Thiosulfate sulfurtransferase/rhodanese-like domain-containing protein 1 (LOC561325), Danio rerio

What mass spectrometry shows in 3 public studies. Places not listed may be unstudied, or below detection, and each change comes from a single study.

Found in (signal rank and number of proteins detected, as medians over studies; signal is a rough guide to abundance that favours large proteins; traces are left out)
- PAC2 cells: no. 1400 of 6400 (1 study)
- liver: no. 2000 of 5200 (1 study)
- larval trunk: no. 4600 of 6800 (1 study)

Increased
- zebrafish PAC2 embryonic cell line cultured cells | day 14 (stationary phase) vs day 8 (exponential phase) | 1.8x (n=4)
- zebrafish PAC2 embryonic cell line cultured cells | day 28 (late stationary phase) vs day 4 (early exponential phase) | 1.6x (n=3)